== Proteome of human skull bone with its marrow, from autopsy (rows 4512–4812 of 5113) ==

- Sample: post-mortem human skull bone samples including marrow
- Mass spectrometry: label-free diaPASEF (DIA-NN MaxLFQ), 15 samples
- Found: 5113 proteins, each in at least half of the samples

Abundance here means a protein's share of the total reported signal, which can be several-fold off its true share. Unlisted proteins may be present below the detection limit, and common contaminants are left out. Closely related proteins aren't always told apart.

rank	symbol	protein_id	description	amount (ppm)	seen_in
4512	PAPOLA	P51003	Poly(A) polymerase alpha	12	10/15
4513	SIL1	Q9H173	Nucleotide exchange factor SIL1	12	8/15
4514	NCBP3	Q53F19	Nuclear cap-binding protein subunit 3	12	8/15
4515	ARL6IP4	Q66PJ3	ADP-ribosylation factor-like protein 6-interacting protein 4	12	8/15
4516	RBM28	Q9NW13	RNA-binding protein 28	12	9/15
4517	DUS3L	Q96G46	tRNA-dihydrouridine(47) synthase [NAD(P)(+)]-like	12	8/15
4518	SORBS3	O60504	Vinexin	12	10/15
4519	TAB1	Q15750	TGF-beta-activated kinase 1 and MAP3K7-binding protein 1	12	9/15
4520	PPP6R2	O75170	Serine/threonine-protein phosphatase 6 regulatory subunit 2	12	10/15
4521	EPN2	O95208	Epsin-2	12	13/15
4522	AUH	Q13825	Methylglutaconyl-CoA hydratase, mitochondrial	12	10/15
4523	MGME1	Q9BQP7	Mitochondrial genome maintenance exonuclease 1	12	11/15
4524	ABLIM1	O14639	Actin-binding LIM protein 1	12	8/15
4525	GOLM2	Q6P4E1	Protein GOLM2	12	13/15
4526	LYRM4	Q9HD34	LYR motif-containing protein 4	12	11/15
4527	PTGR2	Q8N8N7	Prostaglandin reductase 2	12	11/15
4528	NRP2	O60462	Neuropilin-2	12	8/15
4529	GTF2A2	P52657	Transcription initiation factor IIA subunit 2	12	13/15
4530	GATB	O75879	Glutamyl-tRNA(Gln) amidotransferase subunit B, mitochondrial	12	10/15
4531	LY6G6F	Q5SQ64	Lymphocyte antigen 6 complex locus protein G6f	12	13/15
4532	RAB12	Q6IQ22	Ras-related protein Rab-12	12	15/15
4533	IRF2BP1	Q8IU81	Interferon regulatory factor 2-binding protein 1	12	10/15
4534	SHBG	P04278	Sex hormone-binding globulin	12	12/15
4535	DIPK2A	Q8NDZ4	Divergent protein kinase domain 2A	12	14/15
4536	C1orf50	Q9BV19	Uncharacterized protein C1orf50	12	9/15
4537	DDX20	Q9UHI6	Probable ATP-dependent RNA helicase DDX20	12	9/15
4538	NUMB	P49757	Protein numb homolog	12	11/15
4539	ACP3	P15309	Prostatic acid phosphatase	12	8/15
4540	WDR55	Q9H6Y2	WD repeat-containing protein 55	12	9/15
4541	MIF4GD	A9UHW6	MIF4G domain-containing protein	12	12/15
4542	UBE4A	Q14139	Ubiquitin conjugation factor E4 A	12	10/15
4543	RBPJ	Q06330	Recombining binding protein suppressor of hairless	12	11/15
4544	PDCL	Q13371	Phosducin-like protein	12	9/15
4545	WDR33	Q9C0J8	pre-mRNA 3' end processing protein WDR33	12	8/15
4546	BICD2	Q8TD16	Protein bicaudal D homolog 2	12	11/15
4547	RIGI	O95786	Antiviral innate immune response receptor RIG-I	12	11/15
4548	CTDSPL2	Q05D32	CTD small phosphatase-like protein 2	12	9/15
4549	TRIOBP	Q9H2D6	TRIO and F-actin-binding protein	12	14/15
4550	CDK2AP1	O14519	Cyclin-dependent kinase 2-associated protein 1	12	9/15
4551	ARFIP1	P53367	Arfaptin-1	12	13/15
4552	ABAT	P80404	4-aminobutyrate aminotransferase, mitochondrial	12	12/15
4553	LSM12	Q3MHD2	Protein LSM12	12	12/15
4554	POLR2J/POLR2J2/POLR2J3	P52435	DNA-directed RNA polymerase II subunit RPB11-a	12	9/15
4555	ADI1	Q9BV57	Acireductone dioxygenase	12	10/15
4556	ALG11	Q2TAA5	GDP-Man:Man(3)GlcNAc(2)-PP-Dol alpha-1,2-mannosyltransferase	12	10/15
4557	SF3B4	Q15427	Splicing factor 3B subunit 4	12	14/15
4558	SEC24B	O95487	Protein transport protein Sec24B	12	9/15
4559	SYN2	Q92777	Synapsin-2	12	8/15
4560	PIGQ	Q9BRB3	Phosphatidylinositol N-acetylglucosaminyltransferase subunit Q	12	8/15
4561	PPP1R12C	Q9BZL4	Protein phosphatase 1 regulatory subunit 12C	12	8/15
4562	ORC5	O43913	Origin recognition complex subunit 5	12	10/15
4563	MRPL14	Q6P1L8	Large ribosomal subunit protein uL14m	12	9/15
4564	ATE1	O95260	Arginyl-tRNA--protein transferase 1	12	11/15
4565	CNNM3	Q8NE01	Metal transporter CNNM3	12	10/15
4566	HAL	P42357	Histidine ammonia-lyase	12	9/15
4567	RCL1	Q9Y2P8	RNA 3'-terminal phosphate cyclase-like protein	12	9/15
4568	MT-CYB	P00156	Cytochrome b	12	9/15
4569	CHUK	O15111	Inhibitor of nuclear factor kappa-B kinase subunit alpha	12	11/15
4570	UPF3B	Q9BZI7	Regulator of nonsense transcripts 3B	12	10/15
4571	HELLS	Q9NRZ9	Lymphoid-specific helicase	12	9/15
4572	MTARC1	Q5VT66	Mitochondrial amidoxime-reducing component 1	12	9/15
4573	SLTM	Q9NWH9	SAFB-like transcription modulator	12	8/15
4574	FANCD2	Q9BXW9	Fanconi anemia group D2 protein	12	11/15
4575	NCAM2	O15394	Neural cell adhesion molecule 2	12	12/15
4576	STBD1	O95210	Starch-binding domain-containing protein 1	11	8/15
4577	ANKRD28	O15084	Serine/threonine-protein phosphatase 6 regulatory ankyrin repeat subunit A	11	13/15
4578	SEMA4A	Q9H3S1	Semaphorin-4A	11	10/15
4579	NR2C2AP	Q86WQ0	Nuclear receptor 2C2-associated protein	11	13/15
4580	PAAF1	Q9BRP4	Proteasomal ATPase-associated factor 1	11	9/15
4581	LMCD1	Q9NZU5	LIM and cysteine-rich domains protein 1	11	10/15
4582	C1GALT1	Q9NS00	Glycoprotein-N-acetylgalactosamine 3-beta-galactosyltransferase 1	11	10/15
4583	NOC4L	Q9BVI4	Nucleolar complex protein 4 homolog	11	10/15
4584	L2HGDH	Q9H9P8	L-2-hydroxyglutarate dehydrogenase, mitochondrial	11	10/15
4585	TSPAN14	Q8NG11	Tetraspanin-14	11	8/15
4586	CCDC77	Q9BR77	Coiled-coil domain-containing protein 77	11	8/15
4587	BIRC6	Q9NR09	Dual E2 ubiquitin-conjugating enzyme/E3 ubiquitin-protein ligase BIRC6	11	11/15
4588	HSDL1	Q3SXM5	Inactive hydroxysteroid dehydrogenase-like protein 1	11	8/15
4589	MTHFR	P42898	Methylenetetrahydrofolate reductase (NADPH)	11	13/15
4590	CASP7	P55210	Caspase-7	11	10/15
4591	LPA	P08519	Apolipoprotein(a)	11	11/15
4592	SMAD2	Q15796	Mothers against decapentaplegic homolog 2	11	14/15
4593	CD58	P19256	Lymphocyte function-associated antigen 3	11	11/15
4594	DNAJB12	Q9NXW2	DnaJ homolog subfamily B member 12	11	11/15
4595	GGA1	Q9UJY5	ADP-ribosylation factor-binding protein GGA1	11	11/15
4596	PLXNB2	O15031	Plexin-B2	11	11/15
4597	FANCI	Q9NVI1	Fanconi anemia group I protein	11	11/15
4598	PPP1R3D	O95685	Protein phosphatase 1 regulatory subunit 3D	11	12/15
4599	GEMIN4	P57678	Gem-associated protein 4	11	11/15
4600	NTAN1	Q96AB6	Protein N-terminal asparagine amidohydrolase	11	10/15
4601	VRK3	Q8IV63	Serine/threonine-protein kinase VRK3	11	9/15
4602	SLC30A1	Q9Y6M5	Proton-coupled zinc antiporter SLC30A1	11	11/15
4603	CCDC51	Q96ER9	Mitochondrial potassium channel	11	10/15
4604	PLCB1	Q9NQ66	1-phosphatidylinositol 4,5-bisphosphate phosphodiesterase beta-1	11	8/15
4605	ZER1	Q7Z7L7	Protein zer-1 homolog	11	11/15
4606	ATG2B	Q96BY7	Autophagy-related protein 2 homolog B	11	9/15
4607	HLA-F	P30511	HLA class I histocompatibility antigen, alpha chain F	11	9/15
4608	PDGFRB	P09619	Platelet-derived growth factor receptor beta	11	9/15
4609	TRAPPC11	Q7Z392	Trafficking protein particle complex subunit 11	11	10/15
4610	IGHV4-4	A0A075B6R2	Immunoglobulin heavy variable 4-4	11	11/15
4611	UTP15	Q8TED0	U3 small nucleolar RNA-associated protein 15 homolog	11	11/15
4612	SERPINE2	P07093	Glia-derived nexin	11	12/15
4613	ASCC1	Q8N9N2	Activating signal cointegrator 1 complex subunit 1	11	8/15
4614	GTPBP2	Q9BX10	GTP-binding protein 2	11	11/15
4615	UBE2Z	Q9H832	Ubiquitin-conjugating enzyme E2 Z	11	9/15
4616	OSBPL11	Q9BXB4	Oxysterol-binding protein-related protein 11	11	13/15
4617	TRAPPC1	Q9Y5R8	Trafficking protein particle complex subunit 1	11	9/15
4618	GCC1	Q96CN9	GRIP and coiled-coil domain-containing protein 1	11	10/15
4619	ADA	P00813	Adenosine deaminase	11	11/15
4620	EFEMP2	O95967	EGF-containing fibulin-like extracellular matrix protein 2	11	9/15
4621	MED4	Q9NPJ6	Mediator of RNA polymerase II transcription subunit 4	11	11/15
4622	ROGDI	Q9GZN7	Protein rogdi homolog	11	9/15
4623	UBFD1	O14562	Ubiquitin domain-containing protein UBFD1	11	11/15
4624	NOL3	O60936	Nucleolar protein 3	11	12/15
4625	ADIRF	Q15847	Adipogenesis regulatory factor	11	12/15
4626	FGFR1OP2	Q9NVK5	FGFR1 oncogene partner 2	11	8/15
4627	FAM50A	Q14320	Protein FAM50A	11	9/15
4628	ARMCX3	Q9UH62	Armadillo repeat-containing X-linked protein 3	11	11/15
4629	CRELD1	Q96HD1	Protein disulfide isomerase CRELD1	11	11/15
4630	AKR1C2	P52895	Aldo-keto reductase family 1 member C2	11	12/15
4631	MARK2	Q7KZI7	Serine/threonine-protein kinase MARK2	11	10/15
4632	SGF29	Q96ES7	SAGA-associated factor 29	11	11/15
4633	AKAP8	O43823	A-kinase anchor protein 8	11	10/15
4634	DENND4C	Q5VZ89	DENN domain-containing protein 4C	11	12/15
4635	PPP4R3A	Q6IN85	Serine/threonine-protein phosphatase 4 regulatory subunit 3A	11	10/15
4636	TREML1	Q86YW5	Trem-like transcript 1 protein	11	8/15
4637	CKMT2	P17540	Creatine kinase S-type, mitochondrial	11	8/15
4638	NGLY1	Q96IV0	Peptide-N(4)-(N-acetyl-beta-glucosaminyl)asparagine amidase	11	11/15
4639	DHX36	Q9H2U1	ATP-dependent DNA/RNA helicase DHX36	11	10/15
4640	FBLN2	P98095	Fibulin-2	11	11/15
4641	NEURL4	Q96JN8	Neuralized-like protein 4	11	8/15
4642	PPIC	P45877	Peptidyl-prolyl cis-trans isomerase C	11	13/15
4643	ABCD1	P33897	ATP-binding cassette sub-family D member 1	11	9/15
4644	PRKACB	P22694	cAMP-dependent protein kinase catalytic subunit beta	11	14/15
4645	LPGAT1	Q92604	Acyl-CoA:lysophosphatidylglycerol acyltransferase 1	11	11/15
4646	MROH1	Q8NDA8	Maestro heat-like repeat-containing protein family member 1	11	12/15
4647	CTDSP1	Q9GZU7	Carboxy-terminal domain RNA polymerase II polypeptide A small phosphatase 1	11	11/15
4648	UTP4	Q969X6	U3 small nucleolar RNA-associated protein 4 homolog	11	9/15
4649	EPN1	Q9Y6I3	Epsin-1	11	8/15
4650	ECRG4	Q9H1Z8	Augurin	11	11/15
4651	PTPN7	P35236	Tyrosine-protein phosphatase non-receptor type 7	11	8/15
4652	UFSP2	Q9NUQ7	Ufm1-specific protease 2	11	11/15
4653	RCOR3/RCOR1	Q9P2K3	REST corepressor 3	11	8/15
4654	RABGGTB	P53611	Geranylgeranyl transferase type-2 subunit beta	11	10/15
4655	HMG20A	Q9NP66	High mobility group protein 20A	11	9/15
4656	BCCIP	Q9P287	BRCA2 and CDKN1A-interacting protein	11	11/15
4657	ARL2BP	Q9Y2Y0	ADP-ribosylation factor-like protein 2-binding protein	11	12/15
4658	MAN2B2	Q9Y2E5	Epididymis-specific alpha-mannosidase	11	10/15
4659	CCM2	Q9BSQ5	Cerebral cavernous malformations 2 protein	11	11/15
4660	ODR4	Q5SWX8	Protein odr-4 homolog	11	9/15
4661	MDC1	Q14676	Mediator of DNA damage checkpoint protein 1	11	9/15
4662	BCAS2	O75934	Pre-mRNA-splicing factor SPF27	11	10/15
4663	TERF2	Q15554	Telomeric repeat-binding factor 2	10	11/15
4664	IRAK3	Q9Y616	Interleukin-1 receptor-associated kinase 3	10	10/15
4665	ERG28	Q9UKR5	Ergosterol biosynthetic protein 28 homolog	10	11/15
4666	CADM1	Q9BY67	Cell adhesion molecule 1	10	11/15
4667	COMMD6	Q7Z4G1	COMM domain-containing protein 6	10	9/15
4668	WDR43	Q15061	WD repeat-containing protein 43	10	11/15
4669	CHPF2	Q9P2E5	Chondroitin sulfate glucuronyltransferase	10	9/15
4670	PIR	O00625	Pirin	10	11/15
4671	PDLIM4	P50479	PDZ and LIM domain protein 4	10	10/15
4672	NIFK	Q9BYG3	MKI67 FHA domain-interacting nucleolar phosphoprotein	10	9/15
4673	TAOK1	Q7L7X3	Serine/threonine-protein kinase TAO1	10	11/15
4674	S100A16	Q96FQ6	Protein S100-A16	10	14/15
4675	SIRT3	Q9NTG7	NAD-dependent protein deacetylase sirtuin-3, mitochondrial	10	13/15
4676	MPG	P29372	DNA-3-methyladenine glycosylase	10	11/15
4677	CTSL	P07711	Procathepsin L	10	8/15
4678	MCOLN1	Q9GZU1	Mucolipin-1	10	8/15
4679	ARFIP2	P53365	Arfaptin-2	10	12/15
4680	COG6	Q9Y2V7	Conserved oligomeric Golgi complex subunit 6	10	11/15
4681	ANAPC2	Q9UJX6	Anaphase-promoting complex subunit 2	10	9/15
4682	GDE1	Q9NZC3	Glycerophosphodiester phosphodiesterase 1	10	9/15
4683	EPB41L1	Q9H4G0	Band 4.1-like protein 1	10	9/15
4684	YTHDF2	Q9Y5A9	YTH domain-containing family protein 2	10	8/15
4685	NEGR1	Q7Z3B1	Neuronal growth regulator 1	10	10/15
4686	ENPP1	P22413	Ectonucleotide pyrophosphatase/phosphodiesterase family member 1	10	9/15
4687	STEAP4	Q687X5	Metalloreductase STEAP4	10	10/15
4688	CENPX	A8MT69	Centromere protein X	10	8/15
4689	PTPRZ1	P23471	Receptor-type tyrosine-protein phosphatase zeta	10	9/15
4690	TPK1	Q9H3S4	Thiamine pyrophosphokinase 1	10	10/15
4691	UQCC1	Q9NVA1	Ubiquinol-cytochrome c reductase complex assembly factor 1	10	11/15
4692	PRG4	Q92954	Proteoglycan 4	10	8/15
4693	NCK1	P16333	SH2/SH3 adapter protein NCK1	10	9/15
4694	HFE	Q30201	Hereditary hemochromatosis protein	10	9/15
4695	ITCH	Q96J02	E3 ubiquitin-protein ligase Itchy homolog	10	9/15
4696	NCK2	O43639	Cytoplasmic protein NCK2	10	9/15
4697	SVIL	O95425	Supervillin	10	11/15
4698	WDR36	Q8NI36	WD repeat-containing protein 36	10	9/15
4699	PARP12	Q9H0J9	Protein mono-ADP-ribosyltransferase PARP12	10	9/15
4700	FBXO2	Q9UK22	F-box only protein 2	10	10/15
4701	TFIP11	Q9UBB9	Tuftelin-interacting protein 11	10	9/15
4702	PLXNC1	O60486	Plexin-C1	10	10/15
4703	CIAO2B	Q9Y3D0	Cytosolic iron-sulfur assembly component 2B	10	8/15
4704	NF1	P21359	Neurofibromin	10	11/15
4705	HVCN1	Q96D96	Voltage-gated hydrogen channel 1	10	8/15
4706	HIKESHI	Q53FT3	Protein Hikeshi	10	11/15
4707	DHX38	Q92620	Pre-mRNA-splicing factor ATP-dependent RNA helicase PRP16	10	9/15
4708	GPC4	O75487	Glypican-4	10	12/15
4709	SLC1A3	P43003	Excitatory amino acid transporter 1	10	10/15
4710	INTS8	Q75QN2	Integrator complex subunit 8	9.9	14/15
4711	POLR3B	Q9NW08	DNA-directed RNA polymerase III subunit RPC2	9.9	9/15
4712	CHAMP1	Q96JM3	Chromosome alignment-maintaining phosphoprotein 1	9.9	12/15
4713	ABCG2	Q9UNQ0	Broad substrate specificity ATP-binding cassette transporter ABCG2	9.9	14/15
4714	QSOX2	Q6ZRP7	Sulfhydryl oxidase 2	9.9	10/15
4715	BRAT1	Q6PJG6	Integrator complex assembly factor BRAT1	9.9	11/15
4716	CLN5	O75503	Bis(monoacylglycero)phosphate synthase CLN5	9.9	9/15
4717	ATP1A2	P50993	Sodium/potassium-transporting ATPase subunit alpha-2	9.8	8/15
4718	BAK1	Q16611	Bcl-2 homologous antagonist/killer	9.8	9/15
4719	TAF15	Q92804	TATA-binding protein-associated factor 2N	9.8	10/15
4720	LYST	Q99698	Lysosomal-trafficking regulator	9.8	10/15
4721	VPS41	P49754	Vacuolar protein sorting-associated protein 41 homolog	9.8	9/15
4722	CAV2	P51636	Caveolin-2	9.8	8/15
4723	DYNC1LI2	O43237	Cytoplasmic dynein 1 light intermediate chain 2	9.8	10/15
4724	INPP5B	P32019	Type II inositol 1,4,5-trisphosphate 5-phosphatase	9.8	8/15
4725	MFF	Q9GZY8	Mitochondrial fission factor	9.8	11/15
4726	SHPK	Q9UHJ6	Sedoheptulokinase	9.8	8/15
4727	NECTIN1	Q15223	Nectin-1	9.8	10/15
4728	MRPS35	P82673	Small ribosomal subunit protein mS35	9.8	12/15
4729	TMPPE	Q6ZT21	Transmembrane protein with metallophosphoesterase domain	9.7	10/15
4730	MAP1A	P78559	Microtubule-associated protein 1A	9.7	9/15
4731	MRPS10	P82664	Small ribosomal subunit protein uS10m	9.7	8/15
4732	REPS1	Q96D71	RalBP1-associated Eps domain-containing protein 1	9.6	11/15
4733	DCAF6	Q58WW2	DDB1- and CUL4-associated factor 6	9.6	8/15
4734	SAFB2/SAFB	Q14151	Scaffold attachment factor B2	9.6	9/15
4735	STAB2	Q8WWQ8	Stabilin-2	9.6	11/15
4736	MST1	P26927	Hepatocyte growth factor-like protein	9.6	10/15
4737	SFRP2	Q96HF1	Secreted frizzled-related protein 2	9.5	8/15
4738	ENPP5	Q9UJA9	Ectonucleotide pyrophosphatase/phosphodiesterase family member 5	9.5	9/15
4739	HDGFL3	Q9Y3E1	Hepatoma-derived growth factor-related protein 3	9.5	11/15
4740	TOR1AIP2	Q8NFQ8	Torsin-1A-interacting protein 2	9.5	10/15
4741	ALDH1A3	P47895	Retinaldehyde dehydrogenase 3	9.5	9/15
4742	PPFIA1	Q13136	Liprin-alpha-1	9.5	11/15
4743	FAM98A	Q8NCA5	Protein FAM98A	9.5	10/15
4744	AP3S1	Q92572	AP-3 complex subunit sigma-1	9.4	11/15
4745	HMGN1	P05114	Non-histone chromosomal protein HMG-14	9.4	11/15
4746	GTF3C3	Q9Y5Q9	General transcription factor 3C polypeptide 3	9.4	10/15
4747	DNAJC6	O75061	Auxilin	9.4	9/15
4748	AGPAT5	Q9NUQ2	1-acyl-sn-glycerol-3-phosphate acyltransferase epsilon	9.4	9/15
4749	NOP14	P78316	Nucleolar protein 14	9.4	10/15
4750	CEP43	O95684	Centrosomal protein 43	9.4	11/15
4751	TSR1	Q2NL82	Pre-rRNA-processing protein TSR1 homolog	9.3	9/15
4752	NEFH	P12036	Neurofilament heavy polypeptide	9.3	8/15
4753	POMP	Q9Y244	Proteasome maturation protein	9.3	8/15
4754	ISY1	Q9ULR0	Pre-mRNA-splicing factor ISY1 homolog	9.3	8/15
4755	USP25	Q9UHP3	Ubiquitin carboxyl-terminal hydrolase 25	9.3	8/15
4756	SLC38A10	Q9HBR0	Solute carrier family 38 member 10	9.3	10/15
4757	ACOT11	Q8WXI4	Acyl-coenzyme A thioesterase 11	9.3	9/15
4758	MTMR1	Q13613	Phosphatidylinositol-3-phosphate phosphatase MTMR1	9.3	14/15
4759	FBXO4	Q9UKT5	F-box only protein 4	9.2	11/15
4760	TXNIP	Q9H3M7	Thioredoxin-interacting protein	9.2	14/15
4761	SERPINE1	P05121	Plasminogen activator inhibitor 1	9.2	8/15
4762	BCAS3	Q9H6U6	BCAS3 microtubule associated cell migration factor	9.2	8/15
4763	DYNLT1	P63172	Dynein light chain Tctex-type 1	9.2	10/15
4764	IGHV3-9/IGHV3-43D	P01782	Immunoglobulin heavy variable 3-9	9.2	10/15
4765	PNKD	Q8N490	Probable thioesterase PNKD	9.2	8/15
4766	MGMT	P16455	Methylated-DNA--protein-cysteine methyltransferase	9.1	8/15
4767	CRTAC1	Q9NQ79	Cartilage acidic protein 1	9.1	8/15
4768	MLYCD	O95822	Malonyl-CoA decarboxylase, mitochondrial	9.1	11/15
4769	KERA	O60938	Keratocan	9.1	8/15
4770	MAP3K20	Q9NYL2	Mitogen-activated protein kinase kinase kinase 20	9.1	13/15
4771	MTPAP	Q9NVV4	Poly(A) RNA polymerase, mitochondrial	9.1	10/15
4772	POLR2L	P62875	DNA-directed RNA polymerases I, II, and III subunit RPABC5	9.1	10/15
4773	TPPP	O94811	Tubulin polymerization-promoting protein	9.1	10/15
4774	CRACR2A	Q9BSW2	EF-hand calcium-binding domain-containing protein 4B	9.1	8/15
4775	PBK	Q96KB5	Lymphokine-activated killer T-cell-originated protein kinase	9.1	8/15
4776	EGFR	P00533	Epidermal growth factor receptor	9.1	9/15
4777	ABHD5	Q8WTS1	1-acylglycerol-3-phosphate O-acyltransferase ABHD5	9.1	9/15
4778	DPY19L1	Q2PZI1	Protein C-mannosyl-transferase DPY19L1	9.1	10/15
4779	KATNA1	O75449	Katanin p60 ATPase-containing subunit A1	9.1	10/15
4780	CORO2B	Q9UQ03	Coronin-2B	9	12/15
4781	GLT8D1	Q68CQ7	Glycosyltransferase 8 domain-containing protein 1	9	13/15
4782	POMGNT2	Q8NAT1	Protein O-linked-mannose beta-1,4-N-acetylglucosaminyltransferase 2	9	9/15
4783	CSNK1D	P48730	Casein kinase I isoform delta	9	9/15
4784	SETD1A	O15047	Histone-lysine N-methyltransferase SETD1A	9	10/15
4785	MLF2	Q15773	Myeloid leukemia factor 2	9	9/15
4786	NDUFAF2	Q8N183	NADH dehydrogenase [ubiquinone] 1 alpha subcomplex assembly factor 2	9	8/15
4787	RFESD	Q8TAC1	Rieske domain-containing protein	8.9	11/15
4788	TIMM9	Q9Y5J7	Mitochondrial import inner membrane translocase subunit Tim9	8.9	10/15
4789	FLCN	Q8NFG4	Folliculin	8.9	9/15
4790	PTPRCAP	Q14761	Protein tyrosine phosphatase receptor type C-associated protein	8.9	8/15
4791	ATG2A	Q2TAZ0	Autophagy-related protein 2 homolog A	8.9	8/15
4792	TSC22D4	Q9Y3Q8	TSC22 domain family protein 4	8.9	9/15
4793	BABAM1	Q9NWV8	BRISC and BRCA1-A complex member 1	8.9	9/15
4794	YEATS4	O95619	YEATS domain-containing protein 4	8.9	9/15
4795	CHGA	P10645	Chromogranin-A	8.8	15/15
4796	TP53I11	O14683	Tumor protein p53-inducible protein 11	8.8	12/15
4797	TTPAL	Q9BTX7	Alpha-tocopherol transfer protein-like	8.8	8/15
4798	GK	P32189	Glycerol kinase	8.8	8/15
4799	ERI1	Q8IV48	3'-5' exoribonuclease 1	8.8	8/15
4800	PTPN22	Q9Y2R2	Tyrosine-protein phosphatase non-receptor type 22	8.8	8/15
4801	DENND2D	Q9H6A0	DENN domain-containing protein 2D	8.8	8/15
4802	SLC25A40	Q8TBP6	Mitochondrial glutathione transporter SLC25A40	8.8	8/15
4803	ITSN1	Q15811	Intersectin-1	8.8	8/15
4804	PRF1	P14222	Perforin-1	8.8	9/15
4805	TRANK1	O15050	TPR and ankyrin repeat-containing protein 1	8.8	8/15
4806	BMP2K	Q9NSY1	BMP-2-inducible protein kinase	8.8	9/15
4807	TRIM24	O15164	Transcription intermediary factor 1-alpha	8.8	10/15
4808	GSKIP	Q9P0R6	GSK3B-interacting protein	8.7	8/15
4809	PPP1R8	Q12972	Nuclear inhibitor of protein phosphatase 1	8.7	8/15
4810	CBX1	P83916	Chromobox protein homolog 1	8.7	9/15
4811	RASA1	P20936	Ras GTPase-activating protein 1	8.7	11/15
4812	DHX8	Q14562	ATP-dependent RNA helicase DHX8	8.7	11/15